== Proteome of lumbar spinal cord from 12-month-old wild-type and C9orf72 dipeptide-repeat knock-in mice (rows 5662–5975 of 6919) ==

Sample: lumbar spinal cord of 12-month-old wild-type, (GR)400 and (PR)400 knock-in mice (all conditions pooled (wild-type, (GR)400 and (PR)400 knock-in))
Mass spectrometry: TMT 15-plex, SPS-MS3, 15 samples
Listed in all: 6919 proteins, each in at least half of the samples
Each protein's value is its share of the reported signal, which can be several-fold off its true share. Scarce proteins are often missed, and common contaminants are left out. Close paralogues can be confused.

KRR1 small subunit processome component homolog (Krr1) — 5.2 ppm
Noelin-3 (Olfm3) — 5.1 ppm
LIM domain kinase 2 (Limk2) — 5.1 ppm
Ubiquitin-conjugating enzyme E2 R1 (Cdc34) — 5.1 ppm
Reticulophagy regulator 3 (Retreg3) — 5.1 ppm
RNA-binding motif, single-stranded-interacting protein 1 (Rbms1) — 5.1 ppm
Mitochondrial coenzyme A transporter SLC25A42 (Slc25a42) — 5.1 ppm
Coiled-coil domain-containing protein R3HCC1L (R3hcc1l) — 5.1 ppm
Myogenesis-regulating glycosidase (Myorg) — 5.1 ppm
V-set and transmembrane domain-containing protein 2-like protein (Vstm2l) — 5.1 ppm
Rab11 family-interacting protein 2 (Rab11fip2) — 5.1 ppm
Osteopetrosis-associated transmembrane protein 1 (Ostm1) — 5.1 ppm
EEF1A lysine methyltransferase 2 (Eef1akmt2) — 5.1 ppm
PDZ and LIM domain protein 7 (Pdlim7) — 5.1 ppm
RNA cytidine acetyltransferase (Nat10) — 5.1 ppm
Peroxisomal ATPase PEX1 (Pex1) — 5.1 ppm
Sphingomyelin phosphodiesterase 4 (Smpd4) — 5.1 ppm
Cyclic GMP-AMP phosphodiesterase SMPDL3A (Smpdl3a) — 5.1 ppm
eIF-2-alpha kinase GCN2 (Eif2ak4) — 5.1 ppm
E3 ubiquitin-protein ligase rififylin (Rffl) — 5.1 ppm
Nuclear pore complex protein Nup85 (Nup85) — 5.1 ppm
Guanylate-binding protein 3 (Gbp3) — 5.1 ppm
5'-AMP-activated protein kinase catalytic subunit alpha-2 (Prkaa2) — 5.1 ppm
Protein phosphatase 1 regulatory subunit 16A (Ppp1r16a) — 5.1 ppm
Lactotransferrin (Ltf) — 5.1 ppm
Beta-glucuronidase (Gusb) — 5.1 ppm
Small integral membrane protein 8 (Smim8) — 5 ppm
Activating signal cointegrator 1 complex subunit 1 (Ascc1) — 5 ppm
Zinc phosphodiesterase ELAC protein 1 (Elac1) — 5 ppm
FK506-binding protein-like (Fkbpl) — 5 ppm
TSC22 domain family protein 3 (Tsc22d3) — 5 ppm
Potassium voltage-gated channel subfamily B member 2 (Kcnb2) — 5 ppm
Cytoplasmic 60S subunit biogenesis factor ZNF622 (Znf622) — 5 ppm
Protein Smaug homolog 1 (Samd4a) — 5 ppm
Emopamil-binding protein-like (Ebpl) — 5 ppm
Tubby protein (Tub) — 5 ppm
Methenyltetrahydrofolate synthase domain-containing protein (Mthfsd) — 5 ppm
Diacylglycerol kinase delta (Dgkd) — 5 ppm
RELT-like protein 1 (Rell1) — 5 ppm
DNA methyltransferase 1-associated protein 1 (Dmap1) — 5 ppm
Trafficking regulator of GLUT4 1 (Trarg1) — 5 ppm
DNA ligase 3 (Lig3) — 5 ppm
Ankyrin repeat domain-containing protein 13A (Ankrd13a) — 5 ppm
Ectonucleotide pyrophosphatase/phosphodiesterase family member 3 (Enpp3) — 5 ppm
Rho-related GTP-binding protein RhoQ (Rhoq) — 5 ppm
Desert hedgehog protein (Dhh) — 5 ppm
Interleukin-6 receptor subunit beta (Il6st) — 5 ppm
Tomoregulin-1 (Tmeff1) — 5 ppm
Na(+)/citrate cotransporter (Slc13a5) — 4.9 ppm
Protein Noxp20 (Fam114a1) — 4.9 ppm
Protein fem-1 homolog A-like (Fem1al/Fem1aa) — 4.9 ppm
Fibroblast growth factor 2 (Fgf2) — 4.9 ppm
KN motif and ankyrin repeat domain-containing protein 3 (Kank3) — 4.9 ppm
Dolichol-phosphate mannosyltransferase subunit 3 (Dpm3) — 4.9 ppm
ATP-binding cassette sub-family G member 1 (Abcg1) — 4.9 ppm
Immunoglobulin superfamily member 11 (Igsf11) — 4.9 ppm
Gamma-tubulin complex component 5 (Tubgcp5) — 4.9 ppm
Protein dispatched homolog 2 (Disp2) — 4.9 ppm
Potassium/sodium hyperpolarization-activated cyclic nucleotide-gated channel 3 (Hcn3) — 4.9 ppm
Cytosolic carboxypeptidase 6 (Agbl4) — 4.9 ppm
Ig lambda-3 chain C region (Iglc3/Iglc2) — 4.9 ppm
PRA1 family protein 3 (Arl6ip5) — 4.9 ppm
Flap endonuclease 1 (Fen1) — 4.9 ppm
tRNA (adenine(58)-N(1))-methyltransferase catalytic subunit TRMT61A (Trmt61a) — 4.9 ppm
SURP and G-patch domain-containing protein 1 (Sugp1) — 4.9 ppm
GDP-fucose protein O-fucosyltransferase 1 (Pofut1) — 4.9 ppm
Netrin receptor DCC (Dcc) — 4.9 ppm
Serine hydrolase-like protein (Serhl) — 4.9 ppm
Vitamin K epoxide reductase complex subunit 1-like protein 1 (Vkorc1l1) — 4.9 ppm
Adhesion G-protein coupled receptor G4 (Adgrg4) — 4.9 ppm
Interleukin-1 receptor-associated kinase 4 (Irak4) — 4.9 ppm
Complement component C8 alpha chain (C8a) — 4.9 ppm
Cytochrome P450 4X1 (Cyp4x1) — 4.9 ppm
TNFAIP3-interacting protein 1 (Tnip1) — 4.9 ppm
MIF4G domain-containing protein (Mif4gd) — 4.9 ppm
Patatin-like phospholipase domain-containing protein 2 (Pnpla2) — 4.9 ppm
Mitochondrial mRNA pseudouridine synthase Rpusd3 (Rpusd3) — 4.9 ppm
Semaphorin-4F (Sema4f) — 4.9 ppm
Serine/arginine repetitive matrix protein 1 (Srrm1) — 4.9 ppm
Nesprin-3 (Syne3) — 4.9 ppm
SOSS complex subunit B1 (Nabp2/Nabp1) — 4.8 ppm
Amyloid protein-binding protein 2 (Appbp2) — 4.8 ppm
Oxysterol-binding protein-related protein 5 (Osbpl5) — 4.8 ppm
Unconventional myosin-VIIb (Myo7b) — 4.8 ppm
Neuronal vesicle trafficking-associated protein 1 (Nsg1) — 4.8 ppm
Leucine rich adaptor protein 1 (Lurap1) — 4.8 ppm
Transmembrane and ubiquitin-like domain-containing protein 1 (Tmub1) — 4.8 ppm
Protein O-glucosyltransferase 3 (Poglut3) — 4.8 ppm
Glutathione S-transferase Mu 4 (Gstm4) — 4.8 ppm
Thiamine pyrophosphokinase 1 (Tpk1) — 4.8 ppm
Protein-associating with the carboxyl-terminal domain of ezrin (Scyl3) — 4.8 ppm
Cathepsin S (Ctss) — 4.8 ppm
Nonsense-mediated mRNA decay factor SMG8 (Smg8) — 4.8 ppm
KICSTOR complex protein ITFG2 (Itfg2) — 4.8 ppm
Kinesin-like protein KIF21B (Kif21b) — 4.8 ppm
Kelch domain-containing protein 4 (Klhdc4) — 4.8 ppm
SLIT and NTRK-like protein 1 (Slitrk1) — 4.8 ppm
Antiviral innate immune response effector IFIT1 (Ifit1) — 4.8 ppm
Protein FAM110B (Fam110b) — 4.8 ppm
Diacylglycerol O-acyltransferase 1 (Dgat1) — 4.8 ppm
DnaJ homolog subfamily C member 24 (Dnajc24) — 4.8 ppm
Ig heavy chain V region 6.96 (P18528) — 4.8 ppm
F-box/LRR-repeat protein 17 (Fbxl17) — 4.8 ppm
m7GpppN-mRNA hydrolase NUDT17 (Nudt17) — 4.8 ppm
SUN domain-containing protein 1 (Sun1) — 4.8 ppm
cAMP-responsive element modulator (Crem/Atf1/Creb1) — 4.8 ppm
Ribonucleoside-diphosphate reductase large subunit (Rrm1) — 4.8 ppm
Chondroitin sulfate synthase 1 (Chsy1/Chsy3) — 4.8 ppm
Protein mono-ADP-ribosyltransferase PARP3 (Parp3) — 4.8 ppm
TNF receptor-associated factor 6 (Traf6) — 4.8 ppm
Dynein axonemal assembly factor 9 (Dnaaf9) — 4.7 ppm
Probable G-protein coupled receptor 162 (Gpr162) — 4.7 ppm
Transcriptional regulator QRICH1 (Qrich1) — 4.7 ppm
Suppressor of tumorigenicity 7 protein-like (St7l/St7) — 4.7 ppm
Plasminogen receptor (KT) (Plgrkt) — 4.7 ppm
Nuclear factor NF-kappa-B p100 subunit (Nfkb2) — 4.7 ppm
Mitochondrial 2-oxodicarboxylate carrier (Slc25a21) — 4.7 ppm
Zinc finger SWIM domain-containing protein 8 (Zswim8) — 4.7 ppm
Neural proliferation differentiation and control protein 1 (Npdc1) — 4.7 ppm
RAD50-interacting protein 1 (Rint1) — 4.7 ppm
Acetyl-CoA carboxylase 2 (Acacb) — 4.7 ppm
Ephrin-B2 (Efnb2) — 4.7 ppm
Putative mitochondrial transporter UCP3 (Ucp3/Ucp2) — 4.7 ppm
Adenosine deaminase (Ada) — 4.7 ppm
Protocadherin alpha-4 (Pcdha4/Pcdha7/Pcdha10/…) — 4.7 ppm
Podocalyxin (Podxl) — 4.7 ppm
Diablo IAP-binding mitochondrial protein (Diablo) — 4.7 ppm
G-protein coupled receptor 26 (Gpr26) — 4.7 ppm
Exosome complex exonuclease RRP44 (Dis3) — 4.7 ppm
Rhomboid domain-containing protein 2 (Rhbdd2) — 4.7 ppm
Myosin-binding protein C, fast-type (Mybpc2) — 4.7 ppm
Glutaredoxin-like protein C5orf63 homolog (Q9CWB7) — 4.7 ppm
Cilia- and flagella-associated protein 74 (Cfap74) — 4.7 ppm
Tyrosine-protein kinase receptor TYRO3 (Tyro3) — 4.7 ppm
Zinc finger C3HC-type protein 1 (Zc3hc1) — 4.7 ppm
Spermatogenesis-associated protein 16 (Spata16) — 4.7 ppm
RNA-binding protein 28 (Rbm28) — 4.7 ppm
Retinol-binding protein 4 (Rbp4) — 4.6 ppm
Peptidylprolyl isomerase domain and WD repeat-containing protein 1 (Ppwd1) — 4.6 ppm
Metallo-beta-lactamase domain-containing protein 1 (Mblac1) — 4.6 ppm
Protein Hikeshi (Hikeshi) — 4.6 ppm
SHC-transforming protein 4 (Shc4) — 4.6 ppm
Inactive rhomboid protein 1 (Rhbdf1) — 4.6 ppm
Zinc-regulated GTPase metalloprotein activator 1 (Zng1) — 4.6 ppm
Ribosomal RNA small subunit methyltransferase NEP1 (Emg1) — 4.6 ppm
Ig alpha chain C region (P01878) — 4.6 ppm
Protein KTI12 homolog (Kti12) — 4.6 ppm
E3 ubiquitin-protein ligase RNF146 (Rnf146) — 4.6 ppm
Nondiscriminating glutamyl-tRNA synthetase EARS2, mitochondrial (Ears2) — 4.6 ppm
Torsin-1B (Tor1b) — 4.6 ppm
Nuclear cap-binding protein subunit 2 (Ncbp2) — 4.6 ppm
Prostaglandin reductase 1 (Ptgr1) — 4.6 ppm
Nitric oxide synthase 3 (Nos3) — 4.6 ppm
Fibroblast growth factor receptor 2 (Fgfr2) — 4.6 ppm
Signal peptide peptidase-like 2B (Sppl2b) — 4.6 ppm
R3H domain-containing protein 2 (R3hdm2) — 4.6 ppm
Protein PML (Pml) — 4.6 ppm
Junctional adhesion molecule A (F11r) — 4.6 ppm
Coiled-coil domain-containing protein 85B (Ccdc85b) — 4.6 ppm
Pyroglutamyl-peptidase 1 (Pgpep1) — 4.6 ppm
Astrotactin-2 (Astn2) — 4.6 ppm
KICSTOR complex protein SZT2 (Szt2) — 4.5 ppm
Delta and Notch-like epidermal growth factor-related receptor (Dner) — 4.5 ppm
MTOR-associated protein MEAK7 (Meak7) — 4.5 ppm
Neuroligin-1 (Nlgn1) — 4.5 ppm
YTH domain-containing protein 1 (Ythdc1) — 4.5 ppm
Pre-mRNA-splicing factor SYF1 (Xab2) — 4.5 ppm
Arginine/serine-rich coiled-coil protein 2 (Rsrc2) — 4.5 ppm
Aspartate beta-hydroxylase domain-containing protein 1 (Asphd1) — 4.5 ppm
Lysine-specific demethylase 3B (Kdm3b) — 4.5 ppm
Heme A synthase COX15 (Cox15) — 4.5 ppm
Kinase suppressor of Ras 2 (Ksr2) — 4.5 ppm
Fibroblast growth factor receptor substrate 3 (Frs3) — 4.5 ppm
Friend virus susceptibility protein 1 (Fv1) — 4.5 ppm
Protein wntless homolog (Wls) — 4.5 ppm
Tetraspanin-6 (Tspan6) — 4.5 ppm
Neuroendocrine protein 7B2 (Scg5) — 4.5 ppm
CDC42 small effector protein 1 (Cdc42se1) — 4.5 ppm
Adenylate cyclase type 6 (Adcy6) — 4.5 ppm
Protein N-terminal asparagine amidohydrolase (Ntan1) — 4.5 ppm
Integrator complex subunit 12 (Ints12) — 4.5 ppm
General transcription factor 3C polypeptide 4 (Gtf3c4) — 4.4 ppm
Negative elongation factor E (Nelfe) — 4.4 ppm
Gamma-aminobutyric acid receptor subunit beta-1 (Gabrb1) — 4.4 ppm
Zinc finger E-box-binding homeobox 2 (Zeb2) — 4.4 ppm
RNA-binding protein 15 (Rbm15) — 4.4 ppm
Leucine zipper putative tumor suppressor 2 (Lzts2) — 4.4 ppm
Large ribosomal subunit protein uL10m (Mrpl10) — 4.4 ppm
Formin-1 (Fmn1) — 4.4 ppm
Synaptotagmin-4 (Syt4) — 4.4 ppm
Complement component C8 beta chain (C8b) — 4.4 ppm
CCR4-NOT transcription complex subunit 4 (Cnot4) — 4.4 ppm
Zinc finger protein 800 (Znf800) — 4.4 ppm
Succinate dehydrogenase assembly factor 3, mitochondrial (Sdhaf3) — 4.4 ppm
Ribonuclease P protein subunit p30 (Rpp30) — 4.4 ppm
Immunoglobulin J chain (Jchain) — 4.4 ppm
Protein phosphatase Slingshot homolog 1 (Ssh1) — 4.4 ppm
Membrane-bound glycerophospholipid O-acyltransferase 2 (Mboat2) — 4.4 ppm
Regulator of G-protein signaling 20 (Rgs20) — 4.4 ppm
WD repeat-containing protein 43 (Wdr43) — 4.4 ppm
Netrin-G2 (Ntng2) — 4.4 ppm
SWI/SNF-related matrix-associated actin-dependent regulator of chromatin subfamily D member 2 (Smarcd2) — 4.4 ppm
Methionyl-tRNA formyltransferase, mitochondrial (Mtfmt) — 4.4 ppm
UPF0235 protein C15orf40 homolog (Q9CRC3) — 4.3 ppm
cAMP-dependent protein kinase inhibitor alpha (Pkia) — 4.3 ppm
IQ and AAA domain-containing protein 1-like (Iqca1l) — 4.3 ppm
FXYD domain-containing ion transport regulator 6 (Fxyd6) — 4.3 ppm
Copper-transporting ATPase 1 (Atp7a) — 4.3 ppm
E3 ubiquitin-protein ligase ZNRF2 (Znrf2) — 4.3 ppm
Phostensin (Ppp1r18) — 4.3 ppm
Leucine zipper protein 2 (Luzp2) — 4.3 ppm
Immunoglobulin superfamily member 1 (Igsf1) — 4.3 ppm
Forkhead box protein K2 (Foxk2) — 4.3 ppm
Ankyrin repeat domain-containing protein 40 (Ankrd40) — 4.3 ppm
Peroxisomal bifunctional enzyme (Ehhadh) — 4.3 ppm
DNA-directed RNA polymerase II subunit GRINL1A (Polr2m) — 4.3 ppm
E3 ubiquitin-protein ligase TRIM33 (Trim33) — 4.3 ppm
Cadherin EGF LAG seven-pass G-type receptor 2 (Celsr2) — 4.3 ppm
DENN domain-containing protein 3 (Dennd3) — 4.3 ppm
G-protein coupled receptor 62 (Gpr62) — 4.3 ppm
Uncharacterized protein KIAA1671 (Kiaa1671) — 4.3 ppm
Selenoprotein S (Selenos) — 4.3 ppm
Ferroptosis suppressor protein 1 (Aifm2) — 4.3 ppm
C-Jun-amino-terminal kinase-interacting protein 2 (Mapk8ip2) — 4.3 ppm
DNA-directed RNA polymerase II subunit RPB9 (Polr2i) — 4.3 ppm
Mitogen-activated protein kinase 4 (Mapk4/Mapk6) — 4.3 ppm
Polyisoprenoid diphosphate/phosphate phosphohydrolase PLPP6 (Plpp6) — 4.3 ppm
Ribonucleoside-diphosphate reductase subunit M2 B (Rrm2b) — 4.3 ppm
Non-homologous end joining factor IFFO1 (Iffo1) — 4.2 ppm
Cullin-9 (Cul9) — 4.2 ppm
Nuclear cap-binding protein subunit 3 (Ncbp3) — 4.2 ppm
Peroxisomal ATPase PEX6 (Pex6) — 4.2 ppm
Protein unc-119 homolog B (Unc119b) — 4.2 ppm
Ras GTPase-activating protein 2 (Rasa2) — 4.2 ppm
Nuclear pore complex protein Nup160 (Nup160) — 4.2 ppm
Gamma-tubulin complex component 4 (Tubgcp4) — 4.2 ppm
V-type proton ATPase 116 kDa subunit a 2 (Atp6v0a2) — 4.2 ppm
UDP-N-acetylglucosamine transferase subunit ALG14 (Alg14) — 4.2 ppm
Upstream stimulatory factor 2 (Usf2) — 4.2 ppm
Polycystin-2 (Pkd2) — 4.2 ppm
Dual 3',5'-cyclic-AMP and -GMP phosphodiesterase 11A (Pde11a) — 4.2 ppm
COMM domain-containing protein 1 (Commd1) — 4.2 ppm
Inactive tyrosine-protein kinase PEAK1 (Peak1) — 4.2 ppm
Proto-oncogene tyrosine-protein kinase receptor Ret (Ret) — 4.2 ppm
tRNA wybutosine-synthesizing protein 3 homolog (Tyw3) — 4.2 ppm
Glycerophosphoinositol inositolphosphodiesterase GDPD2 (Gdpd2) — 4.2 ppm
Probable RNA/DNA demethylase ALKBH6 (Alkbh6) — 4.2 ppm
Cell adhesion molecule CEACAM1 (Ceacam1) — 4.2 ppm
ABC-type organic anion transporter ABCA8B (Abca8b) — 4.2 ppm
Serine palmitoyltransferase 1 (Sptlc1) — 4.2 ppm
Zinc fingers and homeoboxes protein 2 (Zhx2) — 4.2 ppm
Transcriptional repressor p66 alpha (Gatad2a) — 4.2 ppm
Pyridoxal phosphate phosphatase PHOSPHO2 (Phospho2) — 4.2 ppm
Elongator complex protein 5 (Elp5) — 4.1 ppm
Protein ARK2N (Ark2n) — 4.1 ppm
Sorting nexin-33 (Snx33) — 4.1 ppm
Exosome complex component RRP40 (Exosc3) — 4.1 ppm
Phenazine biosynthesis-like domain-containing protein 2 (Pbld2/Pbld1) — 4.1 ppm
DNA-binding protein SMUBP-2 (Ighmbp2) — 4.1 ppm
tRNA-dihydrouridine(20) synthase [NAD(P)+]-like (Dus2) — 4.1 ppm
GH3 domain-containing protein (Ghdc) — 4.1 ppm
Ubiquitin carboxyl-terminal hydrolase 12 (Usp12) — 4.1 ppm
Protein FAM185A (Fam185a) — 4.1 ppm
Cytoplasmic polyadenylation element-binding protein 4 (Cpeb4) — 4.1 ppm
Palmitoyltransferase ZDHHC2 (Zdhhc2) — 4.1 ppm
CD99 antigen-like protein 2 (Cd99l2) — 4.1 ppm
RNA polymerase-associated protein CTR9 homolog (Ctr9) — 4.1 ppm
FERM, ARHGEF and pleckstrin domain-containing protein 2 (Farp2) — 4.1 ppm
Schlafen family member 9 (Slfn9) — 4.1 ppm
Fasciculation and elongation protein zeta-2 (Fez2) — 4.1 ppm
von Willebrand factor A domain-containing protein 5B2 (Vwa5b2) — 4.1 ppm
Surfeit locus protein 2 (Surf2) — 4 ppm
Dickkopf-related protein 3 (Dkk3) — 4 ppm
Corticotropin-releasing factor-binding protein (Crhbp) — 4 ppm
Sialidase-1 (Neu1) — 4 ppm
G-patch domain and KOW motifs-containing protein (Gpkow) — 4 ppm
Stonin-1 (Ston1) — 4 ppm
Tapasin (Tapbp) — 4 ppm
Neuritin (Nrn1) — 4 ppm
Gamma-aminobutyric acid receptor subunit beta-3 (Gabrb3) — 4 ppm
Mitogen-activated protein kinase kinase kinase 10 (Map3k10) — 4 ppm
Xylulose kinase (Xylb) — 4 ppm
5-phosphohydroxy-L-lysine phospho-lyase (Phykpl) — 4 ppm
AN1-type zinc finger protein 1 (Zfand1) — 3.9 ppm
TRPM8 channel-associated factor 1 (Tcaf1) — 3.9 ppm
Disintegrin and metalloproteinase domain-containing protein 17 (Adam17) — 3.9 ppm
Protein C1orf43 homolog (Q8R092) — 3.9 ppm
Troponin T, fast skeletal muscle (Tnnt3) — 3.9 ppm
TBC1 domain family member 8B (Tbc1d8b) — 3.9 ppm
CUB and sushi domain-containing protein 3 (Csmd3) — 3.9 ppm
Chitobiosyldiphosphodolichol beta-mannosyltransferase (Alg1) — 3.9 ppm
KH homology domain-containing protein 4 (Khdc4) — 3.9 ppm
Transient receptor potential cation channel subfamily M member 2 (Trpm2) — 3.9 ppm
Paired box protein Pax-2 (Pax2) — 3.9 ppm
Ribosomal biogenesis protein LAS1L (Las1l) — 3.9 ppm
Solute carrier organic anion transporter family member 2B1 (Slco2b1) — 3.9 ppm
Dr1-associated corepressor (Drap1) — 3.9 ppm
Nuclear transcription factor Y subunit gamma (Nfyc) — 3.9 ppm
Pituitary adenylate cyclase-activating polypeptide type I receptor (Adcyap1r1) — 3.9 ppm
Cholinesterase (Bche) — 3.9 ppm
Leucine-rich repeat-containing protein 1 (Lrrc1) — 3.9 ppm
DNA-binding protein Rfx5 (Rfx5) — 3.9 ppm
Beta-crystallin B1 (Crybb1) — 3.9 ppm
Next to BRCA1 gene 1 protein (Nbr1) — 3.9 ppm
RING finger and SPRY domain-containing protein 1 (Rspry1) — 3.9 ppm
Protein transport protein Sec61 subunit alpha isoform 1 (Sec61a1) — 3.9 ppm
Pleckstrin homology domain-containing family A member 2 (Plekha2) — 3.9 ppm
Ig kappa chain V-III region PC 4050 (P01663) — 3.9 ppm
NHS-like protein 2 (Nhsl2) — 3.9 ppm
Anaphase-promoting complex subunit 4 (Anapc4) — 3.9 ppm
Phospholemman (Fxyd1) — 3.9 ppm
Transmembrane protein 201 (Tmem201) — 3.9 ppm
Musculoskeletal embryonic nuclear protein 1 (Mustn1) — 3.9 ppm
Transmembrane emp24 domain-containing protein 9 (Tmed9) — 3.8 ppm